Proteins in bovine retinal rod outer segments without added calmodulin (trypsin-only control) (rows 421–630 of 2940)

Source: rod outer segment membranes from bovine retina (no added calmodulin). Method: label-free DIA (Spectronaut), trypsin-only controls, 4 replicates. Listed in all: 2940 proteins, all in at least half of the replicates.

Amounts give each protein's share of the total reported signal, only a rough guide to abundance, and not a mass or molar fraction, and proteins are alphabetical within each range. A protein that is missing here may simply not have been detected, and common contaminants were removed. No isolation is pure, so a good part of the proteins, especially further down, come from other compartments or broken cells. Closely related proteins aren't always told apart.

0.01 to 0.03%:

| gene | protein id | protein |
| --- | --- | --- |
| A0A3Q1LV73 | A0A3Q1LV73 |  |
| A0A3Q1M4J5 | A0A3Q1M4J5 |  |
| A0A3Q1MH44 | A0A3Q1MH44 |  |
| ABAT | F1MFB7 | 4-aminobutyrate aminotransferase, mitochondrial |
| ACAA1 | Q3ZC41 | Acetyl-CoA acyltransferase 1 |
| ACTR1A | A0A3Q1MF86 | Actin related protein 1B |
| ADH5 | Q3ZC42 | Alcohol dehydrogenase class-3 |
| ADRA2A | Q28838 | Alpha-2A adrenergic receptor |
| AHCYL2 | A6QLP2 | Adenosylhomocysteinase 3 |
| ALCAM | Q9BH13 | CD166 antigen |
| ALDH3A2 | A0A3Q1LV44 | Aldehyde dehydrogenase |
| ANK2 | F1MQL2 | Ankyrin 2 |
| ANXA1 | P46193 | Annexin A1 |
| ANXA7 | P20072 | Annexin A7 |
| AP2A1 | A0A3Q1LVF9 | AP-2 complex subunit alpha |
| AP2M1 | Q3ZC13 | AP-2 complex subunit mu |
| APMAP | A0A452DHZ7 | Adipocyte plasma membrane-associated protein |
| APOA1 | P15497 | Apolipoprotein A-I |
| APOD | Q32KY0 | Apolipoprotein D |
| APOE | Q03247 | Apolipoprotein E |
| AQP5 | F1N5Z0 | Aquaporin-5 |
| ARPC3 | Q3T035 | Actin-related protein 2/3 complex subunit 3 |
| ATIC | Q0VCK0 | Bifunctional purine biosynthesis protein ATIC |
| ATP2B3 | A0A3Q1LKB5 | Calcium-transporting ATPase |
| ATP5F1E | P05632 | ATP synthase F(1) complex subunit epsilon, mitochondrial |
| ATP5MF | Q28851 | ATP synthase F(0) complex subunit f, mitochondrial |
| ATP5MG | Q28852 | ATP synthase F(0) complex subunit g, mitochondrial |
| BCAP31 | Q5E9F1 | B-cell receptor-associated protein |
| BET1 | A0A3Q1MJE3 | BET1 homolog |
| CALB1 | P04467 | Calbindin |
| CAP1 | Q3SYV4 | Adenylyl cyclase-associated protein 1 |
| CAPN5 | F1MQD1 | Calpain-5 |
| CC2D1B | F1N7R5 | Coiled-coil and C2 domain-containing protein 1B |
| CCT3 | Q3T0K2 | T-complex protein 1 subunit gamma |
| CCT4 | F1N0E5 | T-complex protein 1 subunit delta |
| CHCHD3 | Q5E9D3 | MICOS complex subunit MIC19 |
| CHMP1A | Q32KR9 | Charged multivesicular body protein 1A |
| CHMP2A | Q3T0U5 | Charged multivesicular body protein 2A |
| CHMP5 | F1MZV2 | Charged multivesicular body protein 5 |
| CISD2 | Q05B71 | CDGSH iron-sulfur domain-containing protein 2 |
| CLTA | P04973 | Clathrin light chain A |
| CRABP1 | P62964 | Cellular retinoic acid-binding protein 1 |
| CTNND1 | A0A3Q1LLH4 | Catenin delta 1 |
| CXADR | Q8WMV3 | Coxsackievirus and adenovirus receptor homolog |
| CYB5B | Q0P5F6 | Cytochrome b5 |
| CYCS | P62894 | Cytochrome c |
| DDAH2 | Q3SX44 | Putative hydrolase DDAH2 |
| DDOST | A6QPY0 | Dolichyl-diphosphooligosaccharide--protein glycosyltransferase 48 kDa subunit |
| DLAT | P11180 | Dihydrolipoyllysine-residue acetyltransferase component of pyruvate dehydrogenase complex |
| DLD | F1N206 | Dihydrolipoyl dehydrogenase, mitochondrial |
| DLST | P11179 | Dihydrolipoyllysine-residue succinyltransferase component of 2-oxoglutarate dehydrogenase complex, mitochondrial |
| DNM1 | Q08DF4 | Dynamin-1 |
| DYNC1H1 | E1BDX8 | Cytoplasmic dynein 1 heavy chain 1 |
| E1BMW9 | E1BMW9 |  |
| EPHX1 | Q3ZCJ6 | Epoxide hydrolase |
| ERLIN2 | Q1RMU4 | Erlin-2 |
| F1MXB4 | F1MXB4 |  |
| F6RJ01 | F6RJ01 | Trans-golgi network protein 2 |
| FBXL20 | Q58DG6 | F-box/LRR-repeat protein 20 |
| FH | Q148D3 | Fumarate hydratase, mitochondrial |
| FSCN1 | Q3MHK9 | Fascin |
| FXYD6 | Q3MHZ5 | FXYD domain-containing ion transport regulator 6 |
| GANAB | F1N6Y1 | Neutral alpha-glucosidase AB |
| GATD3 | A0A3Q1MDT8 | Glutamine amidotransferase class 1 domain containing 3 |
| GBA1 | Q2KHZ8 | Lysosomal acid glucosylceramidase |
| GLB1L2 | F1MY73 | Beta-galactosidase |
| GLG1 | A0A3Q1LL67 | Golgi apparatus protein 1 |
| GLUD1 | A0A140T871 | Glutamate dehydrogenase 1, mitochondrial |
| GNA13 | G5E6P3 | G protein subunit alpha 13 |
| GNAO1 | P08239 | Guanine nucleotide-binding protein G(o) subunit alpha |
| GNG3 | P63214 | Guanine nucleotide-binding protein G(I)/G(S)/G(O) subunit gamma-3 |
| GOLGA7 | Q5EA55 | Golgin subfamily A member 7 |
| GPM6B | A0A3Q1MCQ6 | Glycoprotein M6B |
| GPRIN1 | F1N748 | G protein regulated inducer of neurite outgrowth 1 |
| GUK1 | P46195 | Guanylate kinase |
| H2AC20 | A1A4R1 | Histone H2A type 2-C |
| H2BC12/H2BC15 | P62808 | Histone H2B type 1 |
| HACD3 | A7YY55 | Very-long-chain (3R)-3-hydroxyacyl-CoA dehydratase 3 |
| HMGB1 | P10103 | High mobility group protein B1 |
| HNRNPK | Q3T0D0 | Heterogeneous nuclear ribonucleoprotein K |
| HSPA4L | A0A3Q1M7L5 | Heat shock 70 kDa protein 4L |
| HSPB6 | Q148F8 | Heat shock protein beta-6 |
| HYOU1 | A0A3Q1MBP1 | Hypoxia up-regulated protein 1 |
| IDH3A | A0A3Q1MLP3 | Isocitrate dehydrogenase [NAD] subunit alpha, mitochondrial |
| IGLON5 | F1MN28 | IgLON family member 5 |
| IMPA1 | P20456 | Inositol monophosphatase 1 |
| IMPDH1 | A0A140T827 | Inosine-5'-monophosphate dehydrogenase |
| KHDRBS1 | Q29RQ2 | KH domain-containing, RNA-binding, signal transduction-associated protein 1 |
| KIAA1549 | F1MKV4 | KIAA1549 |
| LAMP1 | Q05204 | Lysosome-associated membrane glycoprotein 1 |
| LAMTOR3 | Q17QQ1 | Ragulator complex protein LAMTOR3 |
| LIN7A | Q32LM6 | Protein lin-7 homolog A |
| LMAN1 | F1ME46 | Lectin, mannose binding 1 |
| MACF1 | F1N6H4 | Microtubule actin crosslinking factor 1 |
| MAP6 | E1B919 | Microtubule associated protein 6 |
| ME1 | F1N3V0 | Malic enzyme |
| MFRP | E1B8U4 | Membrane frizzled-related protein |
| MOGS | E1B7U1 | Mannosyl-oligosaccharide glucosidase |
| MT-ATP8 | P03929 | ATP synthase F(0) complex subunit 8 |
| MXRA7 | A0A3Q1MG99 | Matrix-remodeling-associated protein 7 helical domain-containing protein |
| MYH10 | Q27991 | Myosin-10 |
| MYH14 | F1MM57 | Myosin heavy chain 14 |
| MYOF | F1N3I4 | Myoferlin |
| NAPA | A0A3Q1M6H3 | NSF attachment protein alpha |
| NAPG | P81127 | Gamma-soluble NSF attachment protein |
| NARS | Q2KJG3 | Asparagine--tRNA ligase, cytoplasmic |
| NCEH1 | Q1JQE6 | Neutral cholesterol ester hydrolase 1 |
| NDRG4 | Q0VCK8 | Protein NDRG4 |
| NDUFA12 | O97725 | NADH dehydrogenase [ubiquinone] 1 alpha subcomplex subunit 12 |
| NDUFA7 | Q05752 | NADH dehydrogenase [ubiquinone] 1 alpha subcomplex subunit 7 |
| NDUFA9 | P34943 | NADH dehydrogenase [ubiquinone] 1 alpha subcomplex subunit 9, mitochondrial |
| NDUFB10 | Q02373 | NADH dehydrogenase [ubiquinone] 1 beta subcomplex subunit 10 |
| NDUFB11 | Q8HXG5 | NADH dehydrogenase [ubiquinone] 1 beta subcomplex subunit 11, mitochondrial |
| NDUFB3 | Q02365 | NADH dehydrogenase [ubiquinone] 1 beta subcomplex subunit 3 |
| NDUFB4 | P48305 | NADH dehydrogenase [ubiquinone] 1 beta subcomplex subunit 4 |
| NDUFB9 | Q02369 | NADH dehydrogenase [ubiquinone] 1 beta subcomplex subunit 9 |
| NDUFC2 | Q02827 | NADH dehydrogenase [ubiquinone] 1 subunit C2 |
| NDUFS3 | P23709 | NADH dehydrogenase [ubiquinone] iron-sulfur protein 3, mitochondrial |
| NDUFS4 | Q02375 | NADH dehydrogenase [ubiquinone] iron-sulfur protein 4, mitochondrial |
| NDUFS6 | P23934 | NADH dehydrogenase [ubiquinone] iron-sulfur protein 6, mitochondrial |
| NDUFS8 | P42028 | NADH dehydrogenase [ubiquinone] iron-sulfur protein 8, mitochondrial |
| NDUFV1 | P25708 | NADH dehydrogenase [ubiquinone] flavoprotein 1, mitochondrial |
| NIPSNAP1 | A0A3Q1N363 | Nipsnap homolog 1 |
| NLRX1 | F1MUU5 | NLR family member X1 |
| OGDH | Q148N0 | 2-oxoglutarate dehydrogenase complex component E1 |
| OPN1SW | P51490 | Short-wave-sensitive opsin 1 |
| PACSIN1 | A7MBI0 | Protein kinase C and casein kinase substrate in neurons protein 1 |
| PAG1 | F1MQC1 | Phosphoprotein membrane anchor with glycosphingolipid microdomains 1 |
| PALM | F1N3Q4 | Paralemmin-1 |
| PCYOX1 | F1N2K1 | Prenylcysteine oxidase 1 |
| PDC | P19632 | Phosducin |
| PDHA1 | A7MB35 | Pyruvate dehydrogenase E1 component subunit alpha, somatic form, mitochondrial |
| PDHB | P11966 | Pyruvate dehydrogenase E1 component subunit beta, mitochondrial |
| PDIA4 | Q29RV1 | Protein disulfide-isomerase A4 |
| PGD | A0A3S5ZPM3 | 6-phosphogluconate dehydrogenase, decarboxylating |
| PLXNB2 | A0A3Q1MQ74 | Plexin-B2 |
| PNP | P55859 | Purine nucleoside phosphorylase |
| PRDX3 | P35705 | Thioredoxin-dependent peroxide reductase, mitochondrial |
| PRDX5 | Q9BGI1 | Peroxiredoxin-5, mitochondrial |
| PRXL2A | Q3ZBK2 | Peroxiredoxin-like 2A |
| PTGES3 | Q3ZBF7 | Prostaglandin E synthase 3 |
| PTMA | P01252 | Prothymosin alpha |
| RAB22A | F1MHP4 | RAB22A, member RAS onco family |
| RAB6A | F1MBF6 | RAB6A, member RAS onco family |
| RAB8B | F1N2J9 | small monomeric GTPase |
| RALB | A5D977 | small monomeric GTPase |
| RAP1A | P62833 | Ras-related protein Rap-1A |
| RBP1 | P02694 | Retinol-binding protein 1 |
| REEP6 | Q32LG5 | Receptor expression-enhancing protein 6 |
| RPL12 | P61284 | Large ribosomal subunit protein uL11 |
| RPL27A | Q56K03 | Large ribosomal subunit protein uL15 |
| RPL31 | Q56JX3 | Large ribosomal subunit protein eL31 |
| RPL8 | Q3T0S6 | Large ribosomal subunit protein uL2 |
| RPLP2 | P42899 | Large ribosomal subunit protein P2 |
| RTN3 | Q08D83 | Reticulon-3 |
| S100A4 | P35466 | Protein S100-A4 |
| SCAMP1 | A0A3Q1LYD5 | Secretory carrier-associated membrane protein |
| SCARB2 | A0A3S5ZPN6 | Scavenger receptor class B member 2 |
| SCCPDH | Q3T067 | Saccharopine dehydrogenase-like oxidoreductase |
| SCP2 | P07857 | Sterol carrier protein 2 |
| SDHB | Q3T189 | Succinate dehydrogenase [ubiquinone] iron-sulfur subunit, mitochondrial |
| SDR39U1 | F1MK41 | Short chain dehydrogenase/reductase family 39U member 1 |
| SEC22B | A0A3Q1MMA1 | Vesicle-trafficking protein SEC22b |
| SEC61B | Q2NKT5 | Protein transport protein Sec61 subunit beta |
| SEC62 | F1MUP3 | Translocation protein SEC62 |
| SEPTIN11 | A2VE99 | Septin-11 |
| SEPTIN7 | Q6Q137 | Septin-7 |
| SEPTIN8 | Q0VCP4 | Septin-8 |
| SERINC3 | A4FUZ5 | Serine incorporator 3 |
| SH3GL2 | Q08DX1 | SH3 domain containing GRB2 like 2, endophilin A1 |
| SLC24A2 | E1BM98 | Solute carrier family 24 member 2 |
| SLC24A4 | F1MD60 | Solute carrier family 24 member 4 |
| SLC38A1 | F1MTX9 | Solute carrier family 38 member 1 |
| SLC44A2 | A0A3Q1MET1 | Choline transporter-like protein |
| SLC4A4 | Q9GL77 | Electrogenic sodium bicarbonate cotransporter 1 |
| SLC4A7 | A0A3Q1M8G7 | Anion exchange protein |
| SLC4A8 | F1MVR5 | Anion exchange protein |
| SLC6A13 | A5PJX7 | Sodium- and chloride-dependent GABA transporter 2 |
| SLC8A1 | P48765 | Sodium/calcium exchanger 1 |
| SOD2 | P41976 | Superoxide dismutase [Mn], mitochondrial |
| ST13 | A7E3S8 | Heat shock 70kD protein binding protein |
| STIP1 | Q3ZBZ8 | Stress-induced-phosphoprotein 1 |
| STX12 | A7MAZ2 | Syntaxin-12 |
| STXBP5 | A0A3Q1LKT6 | Syntaxin-binding protein 5 |
| SUCLA2 | F1MGC0 | Succinate--CoA ligase [ADP-forming] subunit beta, mitochondrial |
| SUCLG1 | Q58DR8 | Succinate--CoA ligase [ADP/GDP-forming] subunit alpha, mitochondrial |
| TAGLN3 | Q3ZBY2 | Transgelin-3 |
| TALDO1 | G5E5C8 | Transaldolase |
| TIMM50 | Q3SZB3 | Mitochondrial import inner membrane translocase subunit TIM50 |
| TKFC | A0A3Q1MGZ4 | Triokinase/FMN cyclase |
| TM9SF2 | F1N672 | Transmembrane 9 superfamily member |
| TMED4 | F1N6C2 | Transmembrane p24 trafficking protein 4 |
| TMED9 | Q3T133 | Transmembrane emp24 domain-containing protein 9 |
| TMEM109 | Q29RH9 | Transmembrane protein 109 |
| TMEM237 | E1BN97 | Transmembrane protein 237 |
| TMEM63B | F1MY22 | Transmembrane protein 63B |
| TOMM70 | Q08E34 | Mitochondrial import receptor subunit TOM70 |
| TTYH1 | Q2KJ98 | Protein tweety homolog 1 |
| TUFM | P49410 | Elongation factor Tu, mitochondrial |
| UBA1 | A3KMV5 | Ubiquitin-like modifier-activating enzyme 1 |
| UBE2N | Q0P5K3 | Ubiquitin-conjugating enzyme E2 N |
| UBL3 | Q2TA46 | Ubiquitin-like protein 3 |
| UNC119 | Q3SYR2 | Protein unc-119 homolog A |
| VAPB | A2VDZ9 | Vesicle-associated membrane protein-associated protein B |
| VAT1 | F1MUP9 | Synaptic vesicle membrane protein VAT-1 homolog |
| VCP | Q3ZBT1 | Transitional endoplasmic reticulum ATPase |
| VSNL1 | P62763 | Visinin-like protein 1 |
| WDR1 | Q2KJH4 | WD repeat-containing protein 1 |
| YWHAH | P68509 | 14-3-3 protein eta |
| ZDHHC20 | Q0VC89 | Palmitoyltransferase ZDHHC20 |